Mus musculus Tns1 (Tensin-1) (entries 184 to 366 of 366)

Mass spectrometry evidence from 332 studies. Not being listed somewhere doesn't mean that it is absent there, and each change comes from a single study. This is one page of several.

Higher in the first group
* Ube2h conditional knockout vs wild type, in sorted blood reticulocytes of mice: 7.9× (n=3)
* Ypel5 conditional knockout vs wild type, in sorted blood reticulocytes of mice: 4.6× (n=3)
* Ube2h conditional knockout (Vav1-Cre) vs wild type, in sorted blood reticulocytes of mice: 7.9× (n=3)
* Maea conditional knockout (Vav1-Cre) vs wild type, in sorted blood reticulocytes of mice: 12× (n=2)

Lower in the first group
* high-fat diet vs normal chow diet, in aorta arch of adult male Ldlr-/- mice: 1.7× (n=5)
* angiotensin II infusion vs saline, in aorta segments of adult male Apoe-/- mice: 2.8× (n=48)
* angiotensin II infusion vs saline, in aorta segments of adult male Ldlr-/- mice: 2.2× (n=48)
* GATA-2 -77 enhancer mutant vs wild type, in FACS-sorted blood progenitor cells from mice: 1.6× (n=3)
* unstable plaque vs healthy plaque-free artery, in carotid artery and aortic vessel segments of ApoE-/- C57BL/6J mice on a high-fat diet after tandem stenosis surgery: 2.5× (n=8)
* CD3/CD28 activation for 48 h vs non-stimulated, empty vector, in primary CD4+ T cells from mice transduced with an empty vector: 1.8× (n=4)
* 4 weeks high-fat diet then 4 weeks chow vs 8 weeks regular chow, in epididymal visceral white adipose tissue of mice: 2.4× (n=5)
* medium from Atg7 knockout adipocytes vs medium from wild type adipocytes, both on high-fat diet, in medium conditioned for 24 h by gonadal white adipose tissue adipocytes from high-fat-diet-fed mice: 2.1× (n=4)
* wild-type Citrobacter rodentium infection vs uninfected, in intestinal epithelial cells isolated from the colon of mice: 1.7× (n=2)
* Slc6a6 (TauT) knockout vs wild type, in Lin-negative leukemia stem cells sorted from spleens of leukemic mice: 1.7× (n=5)
* bleomycin-induced fibrosis at day 28 vs healthy day 0, in lung tissue of mice: 2× (n=4)
* bleomycin vs saline, in Vcan heterozygous mice, in lung tissue of mice: 3.9× (n=3)
* bleomycin (21 days) vs PBS, in wild type, in lung of adult C57BL/6J mice: 1.4× (n=3)
* LPS (100 ng/ml, 24 h) vs untrained, in macrophages differentiated in culture from mouse Hoxb8 progenitors with M-CSF: 2.3× (n=4)
* poly(I:C) (10 µg/ml, 24 h) vs untrained, in macrophages differentiated in culture from mouse Hoxb8 progenitors with M-CSF: 3× (n=4)
* IgE and IL-33 vs untreated, in cultured primary mouse mast cells: 2.7× (n=4)
* IgE, IL-4 and IL-33 vs untreated, in cultured primary mouse mast cells: 1.6× (n=4)
* Ndufs4 knockout vs non-targeting control, in allograft tumors of mouse melanoma cells grown in C57BL/6 mice: 1.6× (n=4)
* cycloheximide vs control, in mouse NIH/3T3 fibroblasts: 4.4× (n=4)

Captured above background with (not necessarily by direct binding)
* APEX2-CDK3 proximity labeling vs control AAV, in biotin-phenol proximity-labeled streptavidin pull-downs from AAV-infected primary mouse cortical neurons: quantified only in APEX2-CDK3 (n=3)
* BirA*-FAK proximity labelling vs BirA* control, in streptavidin pull-downs of biotinylated proteins from mouse im-PSC-C2 pancreatic fibroblasts: quantified only in FAK bait (n=3)
* BirA*-GIT1 proximity labelling vs BirA* alone, in streptavidin pull-downs of biotinylated proteins from mouse im-PSC-C2 pancreatic fibroblasts: quantified only in GIT1 bait (n=3)
* BirA*-ILK proximity labelling vs BirA* control, in streptavidin pull-downs of biotinylated proteins from mouse im-PSC-C2 pancreatic fibroblasts: quantified only in ILK bait (n=3)
* BirA*-LPP proximity labelling vs BirA* alone, in streptavidin pull-downs of biotinylated proteins from mouse im-PSC-C2 pancreatic fibroblasts: quantified only in LPP bait (n=3); this study has 4 more such comparisons
* Hic-5-BirA* pull-down vs BirA* empty vector pull-down, in streptavidin pull-downs of nuclear fractions from mouse squamous cell carcinoma cells expressing FAK: 610× (n=3)
* neurofascin-155-TurboID proximity labelling vs no-TurboID control, in streptavidin pull-downs from sternocleidomastoid muscle of biotin-injected mice: quantified only in Nfasc-TurboID (n=2)

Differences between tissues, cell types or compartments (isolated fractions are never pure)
* brain capillary fraction vs whole brain lysate, in Mus musculus: 4.7× higher (n=4)
* isolated brain endothelial cells vs full brain tissue, in Mus musculus: 26× higher (n=4)
* kidney vs brain, in Mus musculus: 3.5× higher (n=2)
* kidney vs brain, in Mus musculus: 2× higher (n=2)
* kidney vs liver, ZT4, in Mus musculus nuclear extract: 3.2× higher (n=3)
* kidney vs liver, ZT7, in Mus musculus nuclear extract: 4.1× higher (n=3)
* kidney vs liver, ZT10, in Mus musculus nuclear extract: 2.5× higher (n=3)
* left atrium vs left ventricle, in heart tissue of mice: 1.5× lower (n=3)
* lung vs liver, in Mus musculus membranes: 320× higher (n=3)
* lung vs liver, ZT7, in Mus musculus nuclear extract: 9.9× higher (n=3)
* lung vs liver, ZT10, in Mus musculus nuclear extract: 17× higher (n=3)
* mesangial cells vs endothelial cells, in Mus musculus: 2.1× higher (n=5)
* sorted mast cells vs total peritoneal exudate cells, in Mus musculus: 8.6× higher (n=6)
* podocytes vs endothelial cells, in Mus musculus: 3.2× lower (n=5)

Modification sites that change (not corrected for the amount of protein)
* S1054 phosphorylation (E9Q0S6): insulin stimulation vs no insulin, both untreated, in 3T3-L1 adipocytes differentiated in culture from fibroblasts: 6.2× higher (n=4)
* S1054 phosphorylation (E9Q0S6): insulin (100 nM, 10 min) vs no insulin, in control cells, in mouse 3T3-L1 adipocytes differentiated in culture: 12× higher (n=6)
* S1054 phosphorylation (E9Q0S6): insulin (100 nM, 10 min) vs no insulin, in chronic insulin-treated cells, in mouse 3T3-L1 adipocytes differentiated in culture: 4.5× higher (n=4)
* S1054 phosphorylation (E9Q0S6): insulin (100 nM, 10 min) vs no insulin, in dexamethasone-treated cells, in mouse 3T3-L1 adipocytes differentiated in culture: 5.6× higher (n=4)
* S1054 phosphorylation (E9Q0S6): insulin (100 nM, 10 min) vs no insulin, in TNF-treated cells, in mouse 3T3-L1 adipocytes differentiated in culture: 9.2× higher (n=4); this study has 6 more such comparisons
* S1054 phosphorylation (E9Q0S6): HBSS starvation (1 h) vs fed DMEM, in ULK1-re-expressing cells, in ULK1/ULK2 double knockout mouse embryonic fibroblasts: 3.9× lower (n=5)
* S1054 phosphorylation (E9Q0S6): 32 °C vs 37 °C, both in 350 mOsm/l medium, in quiescent primary lung fibroblasts from mice, grown to confluence in culture: 1.7× higher (n=2)
* S1062 phosphorylation (E9Q0S6): insulin stimulation vs no insulin, both untreated, in 3T3-L1 adipocytes differentiated in culture from fibroblasts: 1.6× lower (n=4)
* S1062 phosphorylation (E9Q0S6): insulin (100 nM, 10 min) vs no insulin, in control cells, in mouse 3T3-L1 adipocytes differentiated in culture: 3.8× lower (n=6)
* S1062 phosphorylation (E9Q0S6): insulin (100 nM, 10 min) vs no insulin, in dexamethasone-treated cells, in mouse 3T3-L1 adipocytes differentiated in culture: 2.6× lower (n=4)
* S1062 phosphorylation (E9Q0S6): insulin (100 nM, 10 min) vs no insulin, in TNF-treated cells, in mouse 3T3-L1 adipocytes differentiated in culture: 2.3× lower (n=4)
* S1062 phosphorylation (E9Q0S6): insulin (100 nM, 10 min) vs no insulin, in MPQ-treated cells, in mouse 3T3-L1 adipocytes differentiated in culture: 3.1× lower (n=4); this study has 4 more such comparisons
* S1062 phosphorylation (E9Q0S6): pilocarpine-induced status epilepticus vs mock treatment, both 4 h after, diazepam given to both, in hippocampus of adult male C57BL/6N mice: 1.4× higher (n=4)
* S1062 phosphorylation (E9Q0S6): 450 mOsm/l medium vs 350 mOsm/l control, both at 37 °C, in quiescent primary lung fibroblasts from mice, grown to confluence in culture: 1.3× lower (n=2)
* S1062 phosphorylation (E9Q0S6): 32 °C vs 37 °C, both in 350 mOsm/l medium, in quiescent primary lung fibroblasts from mice, grown to confluence in culture: 2× higher (n=2)
* S1067 phosphorylation (E9Q0S6): TNF vs untreated, both insulin-stimulated, in mouse 3T3-L1 adipocytes differentiated in culture: 1.7× lower (n=4)
* S1070 phosphorylation (E9Q0S6): insulin stimulation vs no insulin, both untreated, in 3T3-L1 adipocytes differentiated in culture from fibroblasts: quantified only in control insulin (n=4)
* S1070 phosphorylation (E9Q0S6): TNF vs untreated, both insulin-stimulated, in mouse 3T3-L1 adipocytes differentiated in culture: 2× lower (n=4)
* S1070 phosphorylation (E9Q0S6): antimycin A vs untreated, both insulin-stimulated, in mouse 3T3-L1 adipocytes differentiated in culture: 1.6× lower (n=4)
* S1070 phosphorylation (E9Q0S6): 30 min of epiblast-like cell induction vs untreated, in mouse embryonic stem cells (E14TG2a) differentiated towards epiblast-like cells: 4.1× higher (n=4)
* S1070 and/or S1075 phosphorylation (E9Q0S6): 450 mOsm/l medium vs 350 mOsm/l control, both at 37 °C, in quiescent primary lung fibroblasts from mice, grown to confluence in culture: 1.5× lower (n=2)
* S1070 and/or S1075 phosphorylation (E9Q0S6): 32 °C vs 37 °C, both in 350 mOsm/l medium, in quiescent primary lung fibroblasts from mice, grown to confluence in culture: 1.7× lower (n=2)
* S1075 phosphorylation (E9Q0S6): chronic insulin vs untreated, both insulin-stimulated, in mouse 3T3-L1 adipocytes differentiated in culture: 4.5× lower (n=4)
* S1075 phosphorylation (E9Q0S6): TNF vs untreated, both insulin-stimulated, in mouse 3T3-L1 adipocytes differentiated in culture: 3× lower (n=4)
* S1081 phosphorylation (E9Q0S6): insulin (100 nM, 10 min) vs no insulin, in control cells, in mouse 3T3-L1 adipocytes differentiated in culture: 3.5× higher (n=6)
* S1081 phosphorylation (E9Q0S6): insulin (100 nM, 10 min) vs no insulin, in dexamethasone-treated cells, in mouse 3T3-L1 adipocytes differentiated in culture: 5× higher (n=4)
* S1081 phosphorylation (E9Q0S6): 450 mOsm/l medium vs 350 mOsm/l control, both at 37 °C, in quiescent primary lung fibroblasts from mice, grown to confluence in culture: 1.4× lower (n=2)
* S1118 phosphorylation (E9Q0S6): BCNU and auranofin (2 h) vs untreated, both stimulated with insulin, in 3T3-L1 adipocytes differentiated in culture from fibroblasts: 1.6× higher (n=4)
* S1118 phosphorylation (E9Q0S6): insulin (100 nM, 10 min) vs no insulin, in control cells, in mouse 3T3-L1 adipocytes differentiated in culture: 2.9× higher (n=6)
* S1118 phosphorylation (E9Q0S6): insulin (100 nM, 10 min) vs no insulin, in dexamethasone-treated cells, in mouse 3T3-L1 adipocytes differentiated in culture: 4× higher (n=4)
* S1118 phosphorylation (E9Q0S6): insulin (100 nM, 10 min) vs no insulin, in MPQ-treated cells, in mouse 3T3-L1 adipocytes differentiated in culture: 3.1× higher (n=4)
* S1118 phosphorylation (E9Q0S6): chronic insulin vs untreated, both insulin-stimulated, in mouse 3T3-L1 adipocytes differentiated in culture: 3× lower (n=4); this study has 2 more such comparisons
* S1126 phosphorylation (E9Q0S6): insulin stimulation vs no insulin, both untreated, in 3T3-L1 adipocytes differentiated in culture from fibroblasts: 2.1× higher (n=4)
* S1126 phosphorylation (E9Q0S6): insulin (100 nM, 10 min) vs no insulin, in control cells, in mouse 3T3-L1 adipocytes differentiated in culture: 2× higher (n=6)
* S1126 phosphorylation (E9Q0S6): insulin (100 nM, 10 min) vs no insulin, in dexamethasone-treated cells, in mouse 3T3-L1 adipocytes differentiated in culture: 1.9× higher (n=4)
* S1126 phosphorylation (E9Q0S6): insulin (100 nM, 10 min) vs no insulin, in MPQ-treated cells, in mouse 3T3-L1 adipocytes differentiated in culture: 2.2× higher (n=4)
* S1126 phosphorylation (E9Q0S6): insulin (100 nM, 10 min) vs no insulin, in antimycin A-treated cells, in mouse 3T3-L1 adipocytes differentiated in culture: 1.7× higher (n=4); this study has 3 more such comparisons
* S1203 phosphorylation (E9Q0S6): dexamethasone vs untreated, both insulin-stimulated, in mouse 3T3-L1 adipocytes differentiated in culture: 1.6× higher (n=4)
* S1346 phosphorylation (E9Q0S6): dexamethasone vs untreated, both insulin-stimulated, in mouse 3T3-L1 adipocytes differentiated in culture: 1.7× lower (n=4)
* S1346 phosphorylation (E9Q0S6): TNF vs untreated, both insulin-stimulated, in mouse 3T3-L1 adipocytes differentiated in culture: 1.5× lower (n=4)
* S1346 phosphorylation (E9Q0S6): dexamethasone vs untreated, both unstimulated, in mouse 3T3-L1 adipocytes differentiated in culture: 1.5× lower (n=4)
* S1346 phosphorylation (E9Q0S6): 72 h of epiblast-like cell induction vs untreated, in mouse embryonic stem cells (E14TG2a) differentiated towards epiblast-like cells: quantified only in 0 min (n=4)
* S1363 phosphorylation (E9Q0S6): TNF vs untreated, both insulin-stimulated, in mouse 3T3-L1 adipocytes differentiated in culture: 1.6× lower (n=4)
* S1363 phosphorylation (E9Q0S6): TNF vs untreated, both unstimulated, in mouse 3T3-L1 adipocytes differentiated in culture: 1.5× lower (n=4)
* S1363 phosphorylation (E9Q0S6): P301S (PS19) tauopathy model vs wild type, in brain (anterior left hemisphere) of mice: 1.6× higher (n=4)
* S1423 phosphorylation (E9Q0S6): TNF vs untreated, both insulin-stimulated, in mouse 3T3-L1 adipocytes differentiated in culture: 1.7× lower (n=4)
* S1423 phosphorylation (E9Q0S6): TNF vs untreated, both unstimulated, in mouse 3T3-L1 adipocytes differentiated in culture: 1.6× lower (n=4)
* S1461 phosphorylation (E9Q0S6): 72 h of epiblast-like cell induction vs untreated, in mouse embryonic stem cells (E14TG2a) differentiated towards epiblast-like cells: quantified only in 0 min (n=4)
* S1468 phosphorylation (E9Q0S6): TNF vs untreated, both insulin-stimulated, in mouse 3T3-L1 adipocytes differentiated in culture: 1.5× lower (n=4)
* S1468 phosphorylation (E9Q0S6): P301S (PS19) tauopathy model vs wild type, in brain (anterior left hemisphere) of mice: 1.7× higher (n=4)
* S1468 phosphorylation (E9Q0S6): K3 tauopathy transgenic vs wild type, both vehicle-treated, in brain hemispheres of mice: 1.5× higher (n=4)
* S1468 phosphorylation (E9Q0S6): 72 h of epiblast-like cell induction vs untreated, in mouse embryonic stem cells (E14TG2a) differentiated towards epiblast-like cells: quantified only in 0 min (n=4)
* S1535 phosphorylation (E9Q0S6): 72 h of epiblast-like cell induction vs untreated, in mouse embryonic stem cells (E14TG2a) differentiated towards epiblast-like cells: quantified only in 0 min (n=4)
* S1535 phosphorylation (E9Q0S6): 450 mOsm/l medium vs 350 mOsm/l control, both at 37 °C, in quiescent primary lung fibroblasts from mice, grown to confluence in culture: 1.4× lower (n=2)
* S154 phosphorylation (E9Q0S6): chronic insulin vs untreated, both insulin-stimulated, in mouse 3T3-L1 adipocytes differentiated in culture: 2.6× lower (n=4)
* S154 phosphorylation (E9Q0S6): 72 h of epiblast-like cell induction vs untreated, in mouse embryonic stem cells (E14TG2a) differentiated towards epiblast-like cells: quantified only in 0 min (n=4)
* S1547 phosphorylation (E9Q0S6): insulin (100 nM, 10 min) vs no insulin, in control cells, in mouse 3T3-L1 adipocytes differentiated in culture: 2.1× higher (n=6)
* S1547 phosphorylation (E9Q0S6): TNF vs untreated, both insulin-stimulated, in mouse 3T3-L1 adipocytes differentiated in culture: 3.1× lower (n=4)
* S1554 phosphorylation (E9Q0S6): TNF vs untreated, both insulin-stimulated, in mouse 3T3-L1 adipocytes differentiated in culture: 2× lower (n=4)
* S1554 phosphorylation (E9Q0S6): TNF vs untreated, both unstimulated, in mouse 3T3-L1 adipocytes differentiated in culture: 2.1× lower (n=4)
* S1599 phosphorylation (E9Q0S6): human ULK1 re-expression vs vector control, both starved in HBSS, in ULK1/ULK2 double knockout mouse embryonic fibroblasts: 2.4× lower (n=5)
* S163 phosphorylation (E9Q0S6): insulin stimulation vs no insulin, both untreated, in 3T3-L1 adipocytes differentiated in culture from fibroblasts: 2.3× lower (n=4)
* S509 phosphorylation (E9Q0S6): TNF vs untreated, both insulin-stimulated, in mouse 3T3-L1 adipocytes differentiated in culture: 1.8× lower (n=4)
* S545 phosphorylation (E9Q0S6): chronic insulin vs untreated, both insulin-stimulated, in mouse 3T3-L1 adipocytes differentiated in culture: 2.8× lower (n=4)
* S545 phosphorylation (E9Q0S6): dexamethasone vs untreated, both insulin-stimulated, in mouse 3T3-L1 adipocytes differentiated in culture: 3.6× higher (n=4)
* S545 phosphorylation (E9Q0S6): antimycin A vs untreated, both insulin-stimulated, in mouse 3T3-L1 adipocytes differentiated in culture: 1.8× higher (n=4)
* S545 phosphorylation (E9Q0S6): dexamethasone vs untreated, both unstimulated, in mouse 3T3-L1 adipocytes differentiated in culture: 2.8× higher (n=4)
* S545 phosphorylation (E9Q0S6): TNF vs untreated, both unstimulated, in mouse 3T3-L1 adipocytes differentiated in culture: 2.2× lower (n=4)
* S561 phosphorylation (E9Q0S6): TNF vs untreated, both unstimulated, in mouse 3T3-L1 adipocytes differentiated in culture: 2.7× higher (n=4)
* S572 phosphorylation (E9Q0S6): insulin stimulation vs no insulin, both untreated, in 3T3-L1 adipocytes differentiated in culture from fibroblasts: 19× higher (n=4)
* S572 phosphorylation (E9Q0S6): TNF vs untreated, both insulin-stimulated, in mouse 3T3-L1 adipocytes differentiated in culture: 2.1× lower (n=4)
* S574 phosphorylation (E9Q0S6): insulin (100 nM, 10 min) vs no insulin, in dexamethasone-treated cells, in mouse 3T3-L1 adipocytes differentiated in culture: quantified only in dex insulin (n=4)
* S574 phosphorylation (E9Q0S6): insulin (100 nM, 10 min) vs no insulin, in MPQ-treated cells, in mouse 3T3-L1 adipocytes differentiated in culture: quantified only in MPQ insulin (n=4)
* S574 phosphorylation (E9Q0S6): chronic insulin vs untreated, both insulin-stimulated, in mouse 3T3-L1 adipocytes differentiated in culture: 6.6× lower (n=4)
* S574 phosphorylation (E9Q0S6): HBSS starvation (1 h) vs fed DMEM, in ULK1-re-expressing cells, in ULK1/ULK2 double knockout mouse embryonic fibroblasts: 1.8× higher (n=5)
* S575 phosphorylation (E9Q0S6): insulin stimulation vs no insulin, both untreated, in 3T3-L1 adipocytes differentiated in culture from fibroblasts: 17× higher (n=4)
* S575 phosphorylation (E9Q0S6): insulin (100 nM, 10 min) vs no insulin, in control cells, in mouse 3T3-L1 adipocytes differentiated in culture: quantified only in control insulin (n=6)
* S575 phosphorylation (E9Q0S6): insulin (100 nM, 10 min) vs no insulin, in MPQ-treated cells, in mouse 3T3-L1 adipocytes differentiated in culture: quantified only in MPQ insulin (n=4)
* S575 phosphorylation (E9Q0S6): chronic insulin vs untreated, both insulin-stimulated, in mouse 3T3-L1 adipocytes differentiated in culture: 3.3× lower (n=4)
* S575 phosphorylation (E9Q0S6): dexamethasone vs untreated, both insulin-stimulated, in mouse 3T3-L1 adipocytes differentiated in culture: 1.8× lower (n=4); this study has 2 more such comparisons
* S604 phosphorylation (E9Q0S6): insulin (100 nM, 10 min) vs no insulin, in control cells, in mouse 3T3-L1 adipocytes differentiated in culture: 12× higher (n=6)
* S604 phosphorylation (E9Q0S6): insulin (100 nM, 10 min) vs no insulin, in dexamethasone-treated cells, in mouse 3T3-L1 adipocytes differentiated in culture: 8.4× higher (n=4)
* S604 phosphorylation (E9Q0S6): insulin (100 nM, 10 min) vs no insulin, in TNF-treated cells, in mouse 3T3-L1 adipocytes differentiated in culture: 3.9× higher (n=4)
* S604 phosphorylation (E9Q0S6): insulin (100 nM, 10 min) vs no insulin, in antimycin A-treated cells, in mouse 3T3-L1 adipocytes differentiated in culture: 7× higher (n=4); this study has 2 more such comparisons
* S604 phosphorylation (E9Q0S6): 450 mOsm/l medium vs 350 mOsm/l control, both at 37 °C, in quiescent primary lung fibroblasts from mice, grown to confluence in culture: 1.4× lower (n=2)
* S604 phosphorylation (E9Q0S6): 32 °C vs 37 °C, both in 350 mOsm/l medium, in quiescent primary lung fibroblasts from mice, grown to confluence in culture: 1.7× lower (n=2)
* S790 phosphorylation (E9Q0S6): dexamethasone vs untreated, both insulin-stimulated, in mouse 3T3-L1 adipocytes differentiated in culture: 2.3× higher (n=4)
* S792 phosphorylation (E9Q0S6): chronic insulin vs untreated, both insulin-stimulated, in mouse 3T3-L1 adipocytes differentiated in culture: 1.5× lower (n=4)
* S792 phosphorylation (E9Q0S6): dexamethasone vs untreated, both insulin-stimulated, in mouse 3T3-L1 adipocytes differentiated in culture: 1.9× higher (n=4)
* S792 phosphorylation (E9Q0S6): TNF vs untreated, both insulin-stimulated, in mouse 3T3-L1 adipocytes differentiated in culture: 1.6× lower (n=4)
* S792 phosphorylation (E9Q0S6): antimycin A vs untreated, both insulin-stimulated, in mouse 3T3-L1 adipocytes differentiated in culture: 1.9× higher (n=4); this study has 3 more such comparisons
* S836 phosphorylation (E9Q0S6): dexamethasone vs untreated, both unstimulated, in mouse 3T3-L1 adipocytes differentiated in culture: 1.5× lower (n=4)
* S867 phosphorylation (E9Q0S6): chronic insulin vs untreated, both insulin-stimulated, in mouse 3T3-L1 adipocytes differentiated in culture: 2.1× lower (n=4)
* S867 phosphorylation (E9Q0S6): dexamethasone vs untreated, both insulin-stimulated, in mouse 3T3-L1 adipocytes differentiated in culture: 1.8× higher (n=4)
* S889 phosphorylation (E9Q0S6): dexamethasone vs untreated, both insulin-stimulated, in mouse 3T3-L1 adipocytes differentiated in culture: 4.3× higher (n=4)
* S912 phosphorylation (E9Q0S6): insulin (100 nM, 10 min) vs no insulin, in dexamethasone-treated cells, in mouse 3T3-L1 adipocytes differentiated in culture: 13× higher (n=4)
* S912 phosphorylation (E9Q0S6): dexamethasone vs untreated, both unstimulated, in mouse 3T3-L1 adipocytes differentiated in culture: 21× lower (n=4)
* S922 phosphorylation (E9Q0S6): dexamethasone vs untreated, both insulin-stimulated, in mouse 3T3-L1 adipocytes differentiated in culture: 2.9× higher (n=4)
* S922 phosphorylation (E9Q0S6): dexamethasone vs untreated, both unstimulated, in mouse 3T3-L1 adipocytes differentiated in culture: 3.1× higher (n=4)
* S930 phosphorylation (E9Q0S6): dexamethasone vs untreated, both insulin-stimulated, in mouse 3T3-L1 adipocytes differentiated in culture: 7.4× higher (n=4)
* S930 phosphorylation (E9Q0S6): antimycin A vs untreated, both insulin-stimulated, in mouse 3T3-L1 adipocytes differentiated in culture: 3.3× higher (n=4)
* S930 phosphorylation (E9Q0S6): dexamethasone vs untreated, both unstimulated, in mouse 3T3-L1 adipocytes differentiated in culture: 6.7× higher (n=4)
* S930 phosphorylation (E9Q0S6): antimycin A vs untreated, both unstimulated, in mouse 3T3-L1 adipocytes differentiated in culture: 3.6× higher (n=4)
* S963 phosphorylation (E9Q0S6): chronic insulin vs untreated, both insulin-stimulated, in mouse 3T3-L1 adipocytes differentiated in culture: 2.6× lower (n=4)
* S963 phosphorylation (E9Q0S6): dexamethasone vs untreated, both unstimulated, in mouse 3T3-L1 adipocytes differentiated in culture: 2.2× higher (n=4)
* S966 phosphorylation (E9Q0S6): chronic insulin vs untreated, both insulin-stimulated, in mouse 3T3-L1 adipocytes differentiated in culture: 2.6× lower (n=4)
* S971 phosphorylation (E9Q0S6): chronic insulin vs untreated, both insulin-stimulated, in mouse 3T3-L1 adipocytes differentiated in culture: 2.4× lower (n=4)
* S971 phosphorylation (E9Q0S6): dexamethasone vs untreated, both insulin-stimulated, in mouse 3T3-L1 adipocytes differentiated in culture: 1.9× higher (n=4)
* S971 phosphorylation (E9Q0S6): TNF vs untreated, both insulin-stimulated, in mouse 3T3-L1 adipocytes differentiated in culture: 2× lower (n=4)
* S971 phosphorylation (E9Q0S6): dexamethasone vs untreated, both unstimulated, in mouse 3T3-L1 adipocytes differentiated in culture: 2.3× higher (n=4)
* S971 phosphorylation (E9Q0S6): TNF vs untreated, both unstimulated, in mouse 3T3-L1 adipocytes differentiated in culture: 1.8× lower (n=4)
* T1066 phosphorylation (E9Q0S6): insulin stimulation vs no insulin, both untreated, in 3T3-L1 adipocytes differentiated in culture from fibroblasts: quantified only in control insulin (n=4)
* T1343 phosphorylation (E9Q0S6): dexamethasone vs untreated, both insulin-stimulated, in mouse 3T3-L1 adipocytes differentiated in culture: 1.7× lower (n=4)
* T1343 phosphorylation (E9Q0S6): TNF vs untreated, both insulin-stimulated, in mouse 3T3-L1 adipocytes differentiated in culture: 1.5× lower (n=4)
* T1343 phosphorylation (E9Q0S6): dexamethasone vs untreated, both unstimulated, in mouse 3T3-L1 adipocytes differentiated in culture: 1.5× lower (n=4)
* T1343 phosphorylation (E9Q0S6): 72 h of epiblast-like cell induction vs untreated, in mouse embryonic stem cells (E14TG2a) differentiated towards epiblast-like cells: quantified only in 0 min (n=4)
* T1343 phosphorylation (E9Q0S6): 32 °C vs 37 °C, both in 350 mOsm/l medium, in quiescent primary lung fibroblasts from mice, grown to confluence in culture: 1.4× higher (n=2)
* T1420 phosphorylation (E9Q0S6): insulin (100 nM, 10 min) vs no insulin, in control cells, in mouse 3T3-L1 adipocytes differentiated in culture: 3.4× higher (n=6)
* T1420 phosphorylation (E9Q0S6): insulin (100 nM, 10 min) vs no insulin, in dexamethasone-treated cells, in mouse 3T3-L1 adipocytes differentiated in culture: 4.2× higher (n=4)
* T1420 phosphorylation (E9Q0S6): insulin (100 nM, 10 min) vs no insulin, in MPQ-treated cells, in mouse 3T3-L1 adipocytes differentiated in culture: 3.9× higher (n=4)
* T1420 phosphorylation (E9Q0S6): insulin (100 nM, 10 min) vs no insulin, in antimycin A-treated cells, in mouse 3T3-L1 adipocytes differentiated in culture: 4.5× higher (n=4)
* T1420 phosphorylation (E9Q0S6): chronic insulin vs untreated, both insulin-stimulated, in mouse 3T3-L1 adipocytes differentiated in culture: 3.6× lower (n=4)
* T1482 phosphorylation (E9Q0S6): TNF vs untreated, both insulin-stimulated, in mouse 3T3-L1 adipocytes differentiated in culture: 1.8× lower (n=4)
* T1482 phosphorylation (E9Q0S6): 32 °C vs 37 °C, both in 350 mOsm/l medium, in quiescent primary lung fibroblasts from mice, grown to confluence in culture: 1.9× higher (n=2)
* T166 phosphorylation (E9Q0S6): insulin (100 nM, 10 min) vs no insulin, in control cells, in mouse 3T3-L1 adipocytes differentiated in culture: 2.5× higher (n=6)
* T166 phosphorylation (E9Q0S6): chronic insulin vs untreated, both insulin-stimulated, in mouse 3T3-L1 adipocytes differentiated in culture: 2.1× lower (n=4)
* T166 phosphorylation (E9Q0S6): TNF vs untreated, both insulin-stimulated, in mouse 3T3-L1 adipocytes differentiated in culture: 2.7× lower (n=4)
* T570 phosphorylation (E9Q0S6): chronic insulin vs untreated, both insulin-stimulated, in mouse 3T3-L1 adipocytes differentiated in culture: 5.6× higher (n=4)
* T570 phosphorylation (E9Q0S6): TNF vs untreated, both insulin-stimulated, in mouse 3T3-L1 adipocytes differentiated in culture: 4.9× lower (n=4)
* T854 phosphorylation (E9Q0S6): dexamethasone vs untreated, both insulin-stimulated, in mouse 3T3-L1 adipocytes differentiated in culture: 2.2× higher (n=4)
* T854 phosphorylation (E9Q0S6): dexamethasone vs untreated, both unstimulated, in mouse 3T3-L1 adipocytes differentiated in culture: 2.5× higher (n=4)
* T877 phosphorylation (E9Q0S6): dexamethasone vs untreated, both insulin-stimulated, in mouse 3T3-L1 adipocytes differentiated in culture: 4.5× higher (n=4)
* Y1058 phosphorylation (E9Q0S6): insulin (100 nM, 10 min) vs no insulin, in control cells, in mouse 3T3-L1 adipocytes differentiated in culture: 4× higher (n=6)
* Y1058 phosphorylation (E9Q0S6): insulin (100 nM, 10 min) vs no insulin, in MPQ-treated cells, in mouse 3T3-L1 adipocytes differentiated in culture: 4.3× higher (n=4)
* Y1058 phosphorylation (E9Q0S6): chronic insulin vs untreated, both insulin-stimulated, in mouse 3T3-L1 adipocytes differentiated in culture: 2.3× lower (n=4)
* Y1558 phosphorylation (E9Q0S6): 32 °C vs 37 °C, both in 350 mOsm/l medium, in quiescent primary lung fibroblasts from mice, grown to confluence in culture: 1.3× lower (n=2)
* Y537 phosphorylation (E9Q0S6): TNF vs untreated, both unstimulated, in mouse 3T3-L1 adipocytes differentiated in culture: 2.8× lower (n=4)
* Y753 phosphorylation (E9Q0S6): dexamethasone vs untreated, both insulin-stimulated, in mouse 3T3-L1 adipocytes differentiated in culture: 6.1× higher (n=4)
* Y753 phosphorylation (E9Q0S6): antimycin A vs untreated, both insulin-stimulated, in mouse 3T3-L1 adipocytes differentiated in culture: 4.2× higher (n=4)